# Zymomonas mobilis ZMO2025 (Biopolymer transport protein ExbD/TolR)

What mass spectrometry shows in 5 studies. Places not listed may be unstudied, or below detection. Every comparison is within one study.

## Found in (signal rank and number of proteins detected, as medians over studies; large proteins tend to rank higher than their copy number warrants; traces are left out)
cultured cells	#550 of 1500 (5 studies, 320 to 860)

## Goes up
oxygen exposure for 120 min vs anaerobic time zero [Zymomonas mobilis ZM4 cultures in minimal glucose medium]: 1.5-fold (n=3)
minimal vs rich medium, anaerobic, growth phase [Zymomonas mobilis ZM4 cells grown in minimal medium with glucose vs Zymomonas mobilis ZM4 cells grown in rich medium with glucose]: 2-fold (n=3)
minimal vs rich medium, anaerobic, stationary phase [Zymomonas mobilis ZM4 cells grown in minimal medium with glucose vs Zymomonas mobilis ZM4 cells grown in rich medium with glucose]: 3.6-fold (n=3)

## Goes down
50% hydrolysate vs minimal medium [Zymomonas mobilis ZM4 cultures grown anaerobically]: 1.9-fold (n=3)
100% hydrolysate vs minimal medium [Zymomonas mobilis ZM4 cultures grown anaerobically]: 2.5-fold (n=3)